## tead3b – TEA domain family member 3 b isoform X2, Danio rerio

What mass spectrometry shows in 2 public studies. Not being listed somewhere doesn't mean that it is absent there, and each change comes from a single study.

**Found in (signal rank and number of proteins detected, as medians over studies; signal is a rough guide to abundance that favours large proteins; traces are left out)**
- PAC2 cells: rank 3100 of 6400 (1 study)
- larval trunk: rank 4200 of 6800 (1 study)

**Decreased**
- day 14 (stationary phase) vs day 8 (exponential phase) — zebrafish PAC2 embryonic cell line cultured cells — 1.7x (n=4)